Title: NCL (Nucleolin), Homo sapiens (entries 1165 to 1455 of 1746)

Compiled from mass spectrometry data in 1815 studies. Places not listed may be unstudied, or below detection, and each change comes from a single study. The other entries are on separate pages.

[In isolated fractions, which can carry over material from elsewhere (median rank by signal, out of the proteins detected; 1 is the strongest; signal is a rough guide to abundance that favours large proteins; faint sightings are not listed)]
* 16HBE14o- cells, microvesicles | no. 260 of 3800 (1 study)
* fibroblasts, organelles (Homo sapiens with Murine respirovirus) | no. 350 of 6700 (1 study)
* SK-N-BE(2)-C cells, plasma membrane | no. 300 of 4900 (1 study)
* fibroblasts, organelles | no. 350 of 6700 (1 study)
* A549 cells, early endosomes (Homo sapiens with Influenza A virus) | no. 370 of 7400 (1 study)
* MDA-MB-231 cells, cytosol | no. 280 of 4200 (1 study)
* brain microvascular endothelial cells, extracellular vesicles | no. 170 of 1500 (3 studies, 45 to 250)
* brain microvessels, microvessels | no. 170 of 1600 (1 study)
* K562 cells, extracellular vesicles | no. 180 of 1700 (2 studies, 160 to 200)
* frontal cortex, sarkosyl-insoluble fraction | no. 160 of 1400 (2 studies, 120 to 210)
* U-87 MG cells, histones | no. 78 of 320 (1 study)
* T47D cells, mitochondria | no. 200 of 2100 (1 study)
* SH-SY5Y cells, plasma membrane | no. 300 of 4600 (1 study)
* stomach, ultrafiltrate fraction (<10 kDa) | no. 92 of 410 (1 study)
* BEL-1 cells, cell surface | no. 220 of 2300 (1 study)
* Jurkat cells, extracellular vesicles | no. 250 of 3100 (2 studies, 110 to 390)
* H1650 cells, culture medium | no. 120 of 730 (1 study)
* substantia nigra pars compacta, neuromelanin granules | no. 160 of 1200 (1 study)
* LAPC-4 cells, extracellular vesicles | no. 350 of 5600 (1 study)
* RPE-1 cells, cell-derived extracellular matrix | no. 160 of 1200 (1 study)
* HCT116 cells, extracellular vesicles | no. 200 of 1800 (1 study)
* RS4;11 cells, cell surface | no. 240 of 2600 (1 study)
* amniotic epithelial cells, culture medium | no. 140 of 890 (1 study)
* NBL-S cells, plasma membrane | no. 340 of 4800 (1 study)
* HEK293T cells, culture medium | no. 190 of 1600 (1 study)
* PNT2 cells, membranes | no. 270 of 3000 (1 study)
* MDA-MB-231 cells, perchloric acid-soluble fraction | no. 120 of 540 (1 study)
* HEK293F cells, sucrose cushion pellet | no. 230 of 2000 (1 study)
* U2OS cells, SDS-insoluble fraction | no. 160 of 1000 (1 study)
* brain microvascular endothelial cells, extracellular vesicles (Homo sapiens with Escherichia coli) | no. 180 of 1200 (1 study)
* NCCIT cells, membranes | no. 300 of 3400 (1 study)
* SUP-B15 cells, cell surface | no. 250 of 2300 (1 study)
* BV-173 cells, cell surface | no. 260 of 2500 (1 study)
* SH-SY5Y cells, extracellular neuromelanin-like granules | no. 230 of 1900 (1 study)
* amniotic mesenchymal stem cells, culture medium | no. 170 of 970 (1 study)
* neuroblastoma xenograft, plasma membrane | no. 350 of 4300 (1 study)
* PLB-985 cells, extracellular vesicles | no. 220 of 1500 (1 study)
* AsPC-1 cells, culture medium | no. 210 of 1300 (1 study)
* fibroblasts, mitochondria | no. 280 of 2300 (1 study)
* myoblasts, membranes | no. 310 of 3000 (1 study)
* LN-308 cells, culture medium | no. 180 of 1100 (1 study)
* T98G cells, culture medium | no. 120 of 450 (1 study)
* MIA PaCa-2 cells, cell surface | no. 210 of 1300 (1 study)
* 786-O cells, extracellular vesicles | no. 150 of 690 (1 study)
* cerebral cortex, microvessels | no. 460 of 6100 (1 study)
* PLB-985 cells, extracellular vesicles (Homo sapiens with Aspergillus fumigatus) | no. 230 of 1500 (1 study)
* ASC52telo cells, extracellular vesicles | no. 360 of 3700 (1 study)
* Expi293F cells, extracellular vesicles | no. 320 of 2900 (1 study)
* HEK293 cells, mitochondria | no. 360 of 3400 (5 studies, 290 to 540)
* LN-18 cells, culture medium | no. 140 of 510 (1 study)
* 16HBE14o- cells, microvesicles (Homo sapiens with Mycobacteroides abscessus) | no. 410 of 4500 (1 study)
* adipocytes, culture medium | no. 240 of 1600 (1 study)
* NLF cells, plasma membrane | no. 400 of 4300 (1 study)
* iPSC-derived astrocytes, extracellular vesicles | no. 370 of 3600 (1 study)
* frontal cortex, aggregate-depleted supernatant | no. 240 of 1500 (1 study)
* adipose-derived mesenchymal stromal cells, culture medium | no. 180 of 880 (3 studies, 180 to 220)
* MM.1S cells, cell surface | no. 340 of 2900 (1 study)
* iPSC-derived cardiomyocytes, culture medium | no. 240 of 1500 (1 study)
* gastric mucus, mucus | no. 200 of 970 (1 study)
* engineered vascular tissue, ECM-enriched extract (guanidine) | no. 560 of 7800 (1 study)
* iPSC-derived cardiac fibroblast matrix, decellularized extracellular matrix | no. 480 of 5700 (1 study)
* SEM cells, cell surface | no. 310 of 2400 (1 study)
* liver, low-speed pellet | no. 390 of 3600 (1 study)
* iPSC-derived motor neurons, synaptosomes | no. 380 of 3300 (1 study)
* CD138+ myeloma plasma cells, cell surface | no. 150 of 510 (1 study)
* PANC-1 cells, cell surface | no. 260 of 1400 (1 study)
* bronchoalveolar lavage fluid, depleted of abundant proteins | no. 280 of 1700 (1 study)
* dermis, salt-extractable matrix | no. 170 of 640 (1 study)
* breast, extracellular matrix | no. 160 of 540 (1 study)
* NB-19 cells, culture medium | no. 190 of 750 (1 study)
* fibroblasts, culture medium | no. 220 of 970 (2 studies, 160 to 280)
* MIHA cells, extracellular vesicles | no. 300 of 1800 (1 study)
* virions (Zaire ebolavirus with Homo sapiens) | no. 410 of 3300 (1 study)
* metastatic melanoma tissue, extracellular vesicles | no. 560 of 6000 (1 study)
* ARH-77 cells, cell surface | no. 360 of 2500 (1 study)
* lung, soluble fraction | no. 340 of 2300 (1 study)
* adipocytes, mitochondria | no. 320 of 2000 (1 study)
* HAP1 cells, mitochondria | no. 380 of 2700 (1 study)
* L363 cells, cell surface | no. 400 of 3000 (1 study)
* brain microvascular endothelial cells, culture medium | no. 310 of 1700 (1 study)
* subventricular zone, extracellular matrix | no. 200 of 700 (1 study)
* angular gyrus, sarkosyl-insoluble fraction | no. 660 of 7500 (1 study)
* MRC-5 cells, membranes | no. 400 of 2800 (1 study)
* KOPN-8 cells, cell surface | no. 360 of 2100 (1 study)
* PANC-1 cells, extracellular vesicles | no. 390 of 2500 (1 study)
* cingulate gyrus, sarkosyl-insoluble fraction | no. 260 of 1100 (1 study)
* myeloma plasma cells, cell surface | no. 350 of 2000 (1 study)
* TOM-1 cells, cell surface | no. 380 of 2300 (1 study)
* IMR-90 cells, lysosomes | no. 280 of 1300 (1 study)
* MDA-MB-231 cells, mitochondria | no. 360 of 2100 (1 study)
* lung adenocarcinoma cell lines, membranes | no. 370 of 2200 (1 study)
* NB-EBC1 cells, plasma membrane | no. 570 of 5000 (1 study)
* MDA-MB-231 cells, extracellular vesicles | no. 350 of 1800 (4 studies, 98 to 550)
* omentum, extracellular matrix | no. 220 of 730 (1 study)
* induced pluripotent stem cells, mitochondria-enriched membranes | no. 470 of 3300 (1 study)
* SH-SY5Y cells, mitochondria | no. 450 of 3000 (1 study)
* CD4+ T cells, extracellular vesicles | no. 270 of 1000 (1 study)
* trophectoderm stem cells, cell surface | no. 270 of 1000 (1 study)
* liver, microsomes | no. 540 of 3800 (1 study)
* endothelial cells, extracellular vesicles | no. 290 of 1100 (1 study)
* RPMI 8226 cells, cell surface | no. 470 of 2900 (2 studies)
* angular gyrus, Sarkosyl-soluble fraction | no. 560 of 4000 (1 study)
* EBV B lymphoblastoid cells, cell surface | no. 460 of 2700 (1 study)
* blood plasma, extracellular vesicles | no. 370 of 1700 (2 studies, 150 to 590)
* mesenchymal stromal cells, extracellular vesicles | no. 420 of 2200 (1 study)
* liver, RIPA-soluble fraction | no. 440 of 2200 (1 study)
* iPSC-derived cortical neurons, insoluble fraction | no. 520 of 3200 (1 study)
* myotubes, culture medium | no. 460 of 2500 (1 study)
* C91/PL cells, virions (Homo sapiens with Human T-lymphotropic virus 1) | no. 420 of 2100 (1 study)
* trophectoderm stem cells, extracellular vesicles | no. 450 of 2300 (1 study)
* white matter, extracellular vesicles | no. 560 of 3500 (1 study)
* RL95-2 cells, extracellular vesicles | no. 370 of 1400 (1 study)
* spinal cord, synaptoneurosomes | no. 730 of 5500 (1 study)
* placenta, extracellular matrix | no. 330 of 1100 (1 study)
* SHEP21N cells, membranes | no. 560 of 3200 (1 study)
* HEK293T cells, gel filtration complex fractions | no. 400 of 1500 (1 study)
* U2OS cells, mitochondrial membranes | no. 610 of 3600 (1 study)
* aorta, anion exchange late peak | no. 350 of 1200 (1 study)
* substantia nigra, neuromelanin granules | no. 430 of 1800 (1 study)
* kidney tubulointerstitium, extracellular matrix-enriched fraction | no. 400 of 1500 (1 study)
* aorta, whole extract | no. 450 of 2000 (1 study)
* A549 cells, late endosomes (Homo sapiens with Influenza A virus) | no. 870 of 7200 (1 study)
* SK-BR-3 cells, membranes | no. 510 of 2500 (1 study)
* ARPE-19 cells, early endosomes | no. 520 of 2600 (1 study)
* Caco-2 cells, extracellular vesicles | no. 420 of 1700 (1 study)
* cerebral cortex, sarkosyl-insoluble fraction | no. 450 of 1800 (1 study)
* HIPEC cells, extracellular vesicles (Homo sapiens with Human betaherpesvirus 5) | no. 500 of 2300 (1 study)
* primary NK cells, extracellular vesicles | no. 450 of 1700 (1 study)
* MCF-12F cells, mitochondria | no. 500 of 2100 (1 study)
* K562 cells, mitochondria | no. 620 of 3100 (1 study)
* liver, RIPA-insoluble fraction | no. 460 of 1600 (1 study)
* HEK293T cells, mitochondria | no. 620 of 2800 (2 studies, 420 to 830)
* T128 cells, cell surface | no. 620 of 2800 (1 study)
* fetal cortex cerebroids, insoluble extracellular matrix fraction | no. 620 of 2500 (1 study)
* HEK293T cells, lysosomes | no. 660 of 2700 (1 study)
* SH-SY5Y cells, cell surface | no. 610 of 2300 (1 study)
* blood plasma, depleted of abundant proteins | no. 780 of 3500 (2 studies, 400 to 1200)
* fibroblasts, mitochondria-enriched membranes | no. 760 of 3100 (1 study)
* retinal pigment epithelium, mitochondria-enriched fraction | no. 1000 of 4100 (1 study)
* IMR-90 cells, soluble fraction | no. 1600 of 7100 (1 study)

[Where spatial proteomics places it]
* nucleus | NCI-H1568 cells, NCI-H1975 cells, NCI-H2009 cells, NCI-H727 cells, HEK293 cells, SGBS preadipocytes, THP-1 cells
* high-density nucleosol, including ribosome | HCC827 cells, MCF7 cells, NCI-H322 cells, U251 cells

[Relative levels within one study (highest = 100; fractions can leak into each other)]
* hCMEC/D3 cells crude membranes 100, hCMEC/D3 cells plasma membrane 51, HBMEC/ciB cells crude membranes 51, HBMEC/ciB cells plasma membrane 29
* HCC38 cells 100, BT-20 cells 80, MDA-MB-157 cells 75, MCF7 cells 73, down to HCC1419 cells 56
* induced pluripotent stem cells 100, neural progenitor cells 65, cortical neurons 29
* induced pluripotent stem cells 100, embryoid bodies 86, foreskin fibroblasts 47
* embryonic stem cells 100, embryoid bodies 89, foreskin fibroblasts 50
* embryonic stem cells 100, embryoid bodies 80, foreskin fibroblasts 50
* HEL92.1.7 cells 100, KG-1a cells 78, SKM-1 cells 71, SET-2 cells 69, down to Kasumi-1 cells 30
* TANOUE cells 100, MN-60 cells 82, MOLT-4 cells 73, SEM cells 67, down to COG-LL-355h cells 16
* SU.86.86 cells 100, KYSE-270 cells 68, COR-L24 cells 38, TT cells 31
* embryonic stem cells 100, 2102Ep cells 70, foreskin fibroblasts 30
* medial ganglionic eminence 100, striatum 91, lateral ganglionic eminence 81, cerebral cortex 67, down to spinal cord 41
* PNT2 cells membranes 100, SK-BR-3 cells membranes 54, Caco-2 cells membranes 22
* induced pluripotent stem cells 100, HUVEC 33, iPSC-derived endothelial cells 32
* fractions of trophectoderm stem cells: nanovesicles 100, whole 82, extracellular vesicles 13
* stromal vascular fraction 100, white adipose tissue 65, adipocytes 35
* HepG2 cells 100, HLF cells 77, HuH-6 cells 68, PH5CH hepatocytes 63, down to HuH-1 cells 44
* pancreatic cancer cell lines culture medium 100, colorectal cancer cell lines culture medium 99, lung cancer cell lines culture medium 98, cancer-associated fibroblasts culture medium 52
* MIA PaCa-2 cells 100, SW1990 cells 78, Panc 10.05 cells 69, PANC-1 cells 49, down to AsPC-1 cells 33
* HepG2 cells 100, PH5CH-LTm cells 92, PH5CM-LTb1 cells 92, HLF cells 76, down to HuH-1 cells 44
* NCI-H23 cells culture medium 100, NCI-H1975 cells culture medium 47, NCI-H1437 cells culture medium 46
* GIN28 cells 100, GIN8 cells 59, astrocytes 51, GIN31 cells 44
* GIN28 cells membranes 100, astrocytes membranes 62, GIN8 cells membranes 61, GIN31 cells membranes 47
* A2780 cells 100, ES-2 cells 80, IGROV1 cells 78, NIH:OVCAR-3 cells 66, down to JHOC-5 cells 42
* gastric tumor tissue immune cells 100, gastric tumor tissue 80, gastric tumor stroma 34
* MCF10A cells 100, BT-549 cells 51, MDA-MB-231 cells 38
* fractions of HEK293T cells: microsomes 100, whole 14, REEP5-positive ER membrane vesicles 3
* fractions of HEK293T cells: microsomes 100, whole 14, SEC61b-positive ER membrane vesicles 5
* fractions of aorta: anion exchange early peak 100, anion exchange late peak 9, whole extract 5
* fractions of aorta: whole extract 100, anion exchange late peak 97, heparin cation exchange peak 7
* fractions of MDA-MB-231 cells: small extracellular vesicles 100, large extracellular vesicles 55, blebbisomes 32, motile vesicles 10

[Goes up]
* about 26 weeks vs about 20 weeks of gestation [albumin-depleted amniotic fluid from pregnant women]: 1.7-fold (n=7)
* about 31-33 weeks vs about 20 weeks of gestation [albumin-depleted amniotic fluid from pregnant women]: 1.7-fold (n=7)
* SARS-CoV-2 infection vs mock [primary human brain astrocytes cultured from healthy cortical tissue]: 1.4-fold (n=3)
* HIV-1 and SARS-CoV-2 co-infection vs mock [primary human brain astrocytes cultured from healthy cortical tissue]: 1.6-fold (n=3)
* EBV infection (2 days) vs uninfected [primary B cells isolated from human peripheral blood and cultured]: 1.5-fold (n=3)
* 7 days storage vs immediate processing, citrate tube [large extracellular vesicles isolated from blood plasma of healthy adults]: quantified only in Citrate 7 d (n=3)
* RS-35d (20 µM, 24 h) vs DMSO vehicle [human BxPC-3 pancreatic ductal adenocarcinoma cells]: 1.5-fold (n=3)
* primary colorectal carcinoma vs normal adjacent mucosa [colon tissue of patients with metastatic colorectal cancer]: 2.9-fold (n=4)
* colorectal cancer tumor vs adjacent normal tissue [colon tissue from colorectal cancer patients]: 1.6-fold (n=45)
* interferon gamma (600 ng/ml, 48 h) vs DMSO vehicle control [colorectal cancer patient-derived organoid cells expanded in culture]: 1.4-fold (n=3)
* STIL vs FOXJ1-negative epithelium [laser-microdissected epithelial cells from human fallopian tube lesions and high-grade serous carcinoma]: 1.6-fold (n=8)
* invasive carcinoma vs FOXJ1-negative epithelium [laser-microdissected epithelial cells from human fallopian tube lesions and high-grade serous carcinoma]: 2-fold (n=6)
* Zika virus infection vs mock, in empty-vector control cells [human Huh7.5 hepatoma cells transduced with lentivirus]: 1.8-fold (n=4)
* dengue virus 2 infection vs mock, in empty-vector control cells [human Huh7.5 hepatoma cells transduced with lentivirus]: 1.7-fold (n=5)
* iPSC 201B7 vs parental dermal fibroblasts [human induced pluripotent stem cells 201B7 vs human dermal fibroblasts HDF1388 in culture]: 1.9-fold (n=3)
* aneurysm tissue without thrombus vs control aorta [infrarenal abdominal aorta tissue from human adults]: 1.6-fold (n=5)
* JC polyomavirus infection (day 14) vs mock infection [small extracellular vesicles from the supernatant of human iPSC-derived astrocytes]: 2.7-fold (n=4)
* JC polyomavirus infection (day 21) vs mock infection [small extracellular vesicles from the supernatant of human iPSC-derived astrocytes]: 3.6-fold (n=4)
* JC polyomavirus infection (day 28) vs mock infection [small extracellular vesicles from the supernatant of human iPSC-derived astrocytes]: 3.7-fold (n=4)
* MYC-CCNT1 modRNA vs mock transfection, 48 h [human pluripotent stem cell-derived 2D cardiomyocytes]: 1.6-fold
* lung adenocarcinoma vs matched adjacent normal lung [surgically resected lung tissue from lung adenocarcinoma patients]: 1.6-fold (n=22)
* long-term estrogen-deprived (LTED) vs parental, both serum-starved and unstimulated [human MCF7 breast cancer cells]: 1.5-fold (n=3)
* 100 nM crenolanib vs DMSO control [extracellular vesicles secreted by human MOLM-14 acute myeloid leukemia cells]: 1.4-fold (n=3)
* crenolanib vs PDGFB [conditioned medium of human pancreatic stellate cells]: 1.6-fold (n=3)
* 12 h after enzymatic dissociation vs undissociated monolayer [human induced pluripotent stem cell-derived retinal pigment epithelium monolayers]: 1.3-fold (n=3)
* 48 h after enzymatic dissociation vs undissociated monolayer [human induced pluripotent stem cell-derived retinal pigment epithelium monolayers]: 1.4-fold (n=3)
* synovial sarcoma vs undifferentiated pleomorphic sarcoma [formalin-fixed paraffin-embedded soft tissue sarcoma tumours from patients]: 1.9-fold (n=8)
* primary ciliary dyskinesia vs cystic fibrosis before therapy [sputum of adults and adolescents]: 1.7-fold (n=29)
* SW620 vs SW480 cells [human SW620 colorectal adenocarcinoma cells vs human SW480 colorectal adenocarcinoma cells]: 1.3-fold (n=3)
* chronic vs acute stimulation at day 8 [in vitro stimulated primary human T cells]: 1.5-fold (n=3)
* semantic dementia vs non-demented controls [laser-microdissected grey matter of temporal cortex from human post-mortem brain]: 1.5-fold (n=22)
* TNF plus cycloheximide (24 h) vs before treatment [culture supernatant of human THP-1 cells]: 1.6-fold (n=4)
* osteoblastic vs osteolytic prostate cancer bone metastasis [decalcified lumbar vertebral cancellous bone from human cadavers]: 1.3-fold (n=14)

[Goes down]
* TYW2 knockout vs wild type [human A375 melanoma cells]: 1.5-fold (n=6)
* actinomycin D + nutlin-3a vs untreated [human A549 lung carcinoma cells (lysate)]: 1.7-fold (n=3)
* osteogenic induction for 14 days vs growth medium (day 0), mock control cells [human ASC/TERT1 adipose-derived mesenchymal stem cells carrying an empty vector]: 1.7-fold (n=3)
* paraquat (100 µM, 24 h) vs untreated [primary human brain microvascular endothelial cells]: 1.7-fold (n=3)
* BT-549 triple-negative breast cancer cells vs non-tumorigenic MCF-10A cells [human BT-549 breast cancer cells vs human MCF-10A breast epithelial cells]: 1.9-fold (n=9)
* TWS119 (7 µmol/L) vs DMSO [chronically stimulated human primary CD8+ T cells expanded in culture]: 3.8-fold (n=3)
* day 25 vs day 0 of differentiation [human cerebral organoids derived from stem cells]: 1.3-fold (n=4)
* day 70 vs day 0 of differentiation [human cerebral organoids derived from stem cells]: 1.5-fold (n=4)
* day 120 vs day 0 of differentiation [human cerebral organoids derived from stem cells]: 1.7-fold (n=4)
* neurons vs neural progenitor cells [cortical neurons differentiated from human induced pluripotent stem cells vs neural progenitor cells differentiated from human induced pluripotent stem cells]: 2.2-fold (n=6)
* cortical organoids (IDMA medium) vs undifferentiated iPSCs [10-week cortical organoids differentiated from human induced pluripotent stem cells vs human induced pluripotent stem cells (UCLiOO017-A-1 line)]: 3.2-fold (n=3)
* cortical organoids (BrainPhys medium) vs undifferentiated iPSCs [10-week cortical organoids differentiated from human induced pluripotent stem cells vs human induced pluripotent stem cells (UCLiOO017-A-1 line)]: 9.1-fold (n=3)
* 14 days of differentiation (PBS) vs undifferentiated [human neural stem cells differentiated in culture for 14 days vs human neural stem cells in culture]: 1.8-fold (n=3)
* 90 days of differentiation vs undifferentiated stem cells [human neocortex-derived neuroepithelial stem cell cultures]: 1.5-fold (n=3)
* UVA irradiation (7 days) vs unirradiated [primary normal human epidermal keratinocytes (NHEK) expanded in culture]: 1.6-fold (n=3)
* YRDC knockdown vs control knockdown, both in high threonine medium [human GSC456 glioblastoma stem cells]: 1.3-fold (n=4)
* V8 protease (24 h) vs vehicle control [culture medium of human HaCaT keratinocytes]: 1.6-fold (n=5)
* Httex1 72Q vs Httex1 16Q [urea-soluble insoluble fraction of human HEK293 cells transfected with huntingtin exon 1 constructs]: 1.8-fold (n=3)
* chronic heat stress 39 °C for 4 days vs 37 °C, wild type [human HEK293T cells]: 1.5-fold (n=3)
* TSPAN2 overexpression vs CD63 overexpression [extracellular vesicles from human HEK-293T cells]: 1.7-fold (n=3)
* TSPAN3 overexpression vs CD63 overexpression [extracellular vesicles from human HEK-293T cells]: 2-fold (n=3)
* MG132 vs DMSO in cysteine-free medium [human HEK293T cells]: 1.7-fold (n=4)
* LYSET knockout vs wild type [lysosomes purified from human HEK293T cells]: 3.2-fold (n=3)
* 14 days on 2D polystyrene vs day 0 [CD34-positive hematopoietic stem cells from mobilized peripheral blood of healthy donors, expanded in vitro]: 1.7-fold (n=4)
* 14 days on 3D PDMS scaffolds vs day 0 [CD34-positive hematopoietic stem cells from mobilized peripheral blood of healthy donors, expanded in vitro]: 1.8-fold (n=4)
* day 12 of hepatogenic differentiation vs day 0 undifferentiated [human induced pluripotent stem cells undergoing hepatogenic differentiation]: 2.6-fold (n=4)
* day 12 of HC3X differentiation vs day 0 undifferentiated [human induced pluripotent stem cells undergoing hepatogenic differentiation]: 3.2-fold (n=4)
* day 20 of HC3X differentiation vs day 0 undifferentiated [human induced pluripotent stem cells undergoing hepatogenic differentiation]: 4-fold (n=4)
* ionizing radiation-induced senescence vs proliferating cells [human hTERT RPE-1 retinal pigment epithelial cells]: 2.1-fold (n=4)
* SARS-CoV infection (48 h) vs mock [human Huh7 hepatoma cells]: 1.5-fold (n=3)
* induced hepatocytes vs iPSCs, both control [induced hepatocytes differentiated from human iPSCs in culture vs human induced pluripotent stem cells]: 2.2-fold (n=5)
* Ngn2-induced neurons (18 days) vs hiPSCs [human hiPSC-derived Ngn2-induced neurons vs human hiPSCs]: 4.3-fold (n=2)
* day 1 vs day 0 of neuronal differentiation [H9 human embryonic stem cells differentiating into induced neurons by NGN2 induction]: 1.5-fold (n=2)
* day 2 vs day 0 of neuronal differentiation [H9 human embryonic stem cells differentiating into induced neurons by NGN2 induction]: 2-fold (n=2)
* day 4 vs day 0 of neuronal differentiation [H9 human embryonic stem cells differentiating into induced neurons by NGN2 induction]: 2.2-fold (n=2)
* day 6 vs day 0 of neuronal differentiation [H9 human embryonic stem cells differentiating into induced neurons by NGN2 induction]: 2.6-fold (n=2); this study has 3 more such comparisons
* 9 days of differentiation vs undifferentiated iPSCs [human iPSC-derived NGN2-induced glial-free excitatory neurons (igNeurons) differentiated from iPSCs]: 5.2-fold (n=3)
* day 40 neurons vs undifferentiated iPSCs [human iPSC-derived NGN2-induced glial-free excitatory neurons (igNeurons) differentiated from iPSCs]: 13-fold (n=3)
* day 7 of neuronal induction vs undifferentiated iPSCs [human iPSC-derived cells carrying doxycycline-inducible NGN2, cultured feeder-free]: 3.2-fold (n=3)
* day 14 of neuronal induction vs undifferentiated iPSCs [human iPSC-derived cells carrying doxycycline-inducible NGN2, cultured feeder-free]: 3.9-fold (n=3)
* day 60 vs day 5 of maturation, wild type [human iPSC-derived cardiomyocytes]: 1.9-fold (n=3)
* day 60 vs day 5 of maturation, cTnC D65A mutant [human iPSC-derived cardiomyocytes]: 2.6-fold (n=3)
* iPSC-derived endothelial cells (day 21) vs undifferentiated iPSCs [human iPSC-derived endothelial cells vs human induced pluripotent stem cells]: 2.7-fold (n=3)
* day 17 of differentiation vs day 0 [human induced pluripotent stem cells differentiated into keratinocytes in culture]: 2.2-fold (n=5)
* day 7 of neuronal differentiation vs undifferentiated iPSCs [human KOLF2.1J iPSCs differentiated into neurons in culture]: 2.2-fold (n=5)
* day 10 of neuronal differentiation vs undifferentiated iPSCs [human KOLF2.1J iPSCs differentiated into neurons in culture]: 3.1-fold (n=5)
* day 14 of neuronal differentiation vs undifferentiated iPSCs [human KOLF2.1J iPSCs differentiated into neurons in culture]: 4-fold (n=5)
* day 21 of neuronal differentiation vs undifferentiated iPSCs [human KOLF2.1J iPSCs differentiated into neurons in culture]: 4.9-fold (n=5)
* day 28 of neuronal differentiation vs undifferentiated iPSCs [human KOLF2.1J iPSCs differentiated into neurons in culture]: 4.9-fold (n=5)
* day 5 vs day 0 of doxycycline-induced NGN3 differentiation [human NGN3-inducible iPSC-derived neurons (NGN3m line) differentiated in culture]: 2.9-fold (n=3)
* day 5 vs day 3 of doxycycline-induced NGN3 differentiation [human NGN3-inducible iPSC-derived neurons (NGN3m line) differentiated in culture]: 2.1-fold (n=3)
* day 13 of differentiation vs day 0 iPSCs [human Ff-I01 iPSCs differentiated into hepatocyte-like cells in 2D culture]: 1.5-fold (n=3)
* day 17 of differentiation vs day 0 iPSCs [human Ff-I01 iPSCs differentiated into hepatocyte-like cells in 2D culture]: 2.3-fold (n=2)
* day 21 of differentiation vs day 0 iPSCs [human Ff-I01 iPSCs differentiated into hepatocyte-like cells in 2D culture]: 2.6-fold (n=3)
* apical-out suspension culture vs Matrigel culture, both in differentiation medium for 6 days [human jejunal enteroids derived from adult stem cells]: 1.5-fold (n=4)
* chronic BRAF-inhibitor resistant vs parental, both DMSO-treated [human K029A melanoma cells]: 1.4-fold (n=3)
* MYLIP knockdown vs non-targeting control [lysosomes isolated by Lyso-IP from human K562 CRISPRi cells (total lysosomal extract)]: 1.5-fold (n=3)
* ATP6V1E1 knockdown vs non-targeting control [lysosomes isolated by Lyso-IP from human K562 CRISPRi cells (total lysosomal extract)]: 2.2-fold (n=3)
* chromophobe renal cell carcinoma tumour vs adjacent healthy kidney tissue [adjacent non-tumour kidney tissue from patients with chromophobe renal cell carcinoma]: 1.5-fold (n=10)
* differentiation day 3 (72 h) vs proliferating myoblasts (day -1) [immortalized human KM155C25 skeletal muscle satellite cells]: 1.6-fold (n=3)
* differentiation day 4 (96 h) vs proliferating myoblasts (day -1) [immortalized human KM155C25 skeletal muscle satellite cells]: 1.8-fold (n=3)
* 10 nM R1881 vs ethanol vehicle [human LNCaP cells grown in charcoal-stripped serum medium]: 1.6-fold (n=3)
* day 15 of differentiation vs day 0, wild type [human LUHMES cells differentiated towards neurons in culture]: 2.3-fold (n=3)
* CL1-5 cell line vs CL1-0 cell line [membrane proteins from human lung adenocarcinoma cell lines]: 1.6-fold (n=3)
* M1 macrophages vs monocytes [monocyte-derived myeloid cells from healthy human blood donors vs monocytes from healthy human blood donors]: 2-fold (n=3)
* M2 macrophages vs monocytes [monocyte-derived myeloid cells from healthy human blood donors vs monocytes from healthy human blood donors]: 1.8-fold (n=3)
* TGF-β1 (10 days) vs untreated [human MCF10A cells]: 1.9-fold (n=2)
* palbociclib (7 days) vs DMSO, in serum-containing medium [human MDA-MB-231 breast cancer cells]: 2.2-fold (n=2)
* palbociclib (7 days) vs DMSO, serum-free medium for the last 24 h [human MDA-MB-231 breast cancer cells]: 1.7-fold (n=3)
* MDA-MB-231 triple-negative breast cancer cells vs non-tumorigenic MCF-10A cells [human MDA-MB-231 breast cancer cells vs human MCF-10A breast epithelial cells]: 2.6-fold (n=9)
* CPYPP (10 µM, 24 h) vs untreated [human MDA-MB-435 cells]: 1.5-fold (n=2)
* formalin-fixed paraffin-embedded vs fresh frozen preservation [WHO grade I meningioma tumour tissue from patients]: 2.4-fold (n=8)
* PMA vs untreated [human MO3.13 oligodendroglial cell line]: 2.1-fold (n=3)
* differentiation time point 10 vs time point 1 [human iPSC-derived patterned motor neurons]: 3.7-fold (n=2)
* 3D neurosphere culture vs 2D monolayer culture [iPSC-derived neural stem cells from human donors]: 1.5-fold (n=5)
* day 21 neural stem cells vs day 0 iPSCs [3D neural stem cell spheroids derived from human SBAD2 iPSCs by neural induction vs human SBAD2 induced pluripotent stem cells]: 1.6-fold (n=5)
* 5 uM brequinar (24 h) vs DMSO [human PaTu-8902 pancreatic cancer cells]: 1.3-fold (n=3)
* PC3 prostate cancer cells vs benign RWPE-1 cells, both in MEM [human PC3 prostate cancer cells vs human RWPE-1 benign prostate epithelial cells]: 1.6-fold (n=3)
* cisplatin-induced drug-resistant cells vs parental [single human PC3 prostate cancer cells]: 1.5-fold (n=72)
* day 3 vs day 0 of neuronal induction, 2D culture [human ReNcell neural stem cells differentiated into neurons]: 1.6-fold (n=2)
* day 8 vs day 0 of neuronal induction, 2D culture [human ReNcell neural stem cells differentiated into neurons]: 2-fold (n=2)
* day 18 vs day 0 of neuronal induction, 2D culture [human ReNcell neural stem cells differentiated into neurons]: 1.9-fold (n=2)
* day 3 vs day 0 of neuronal induction, 3D culture [human ReNcell neural stem cells differentiated into neurons]: 1.7-fold (n=2); this study has 2 more such comparisons
* palbociclib 6 days vs 2 days [human RPE1 cells arrested in G1 with palbociclib]: 1.5-fold (n=3)
* palbociclib alone (enlarged) vs palbociclib plus Torin1 for 6 days [human RPE1 cells arrested in G1 with palbociclib]: 1.3-fold (n=3)
* retinoic acid in 10% FBS for 6 days vs undifferentiated [human SH-SY5Y neuroblastoma cells]: 1.9-fold (n=3)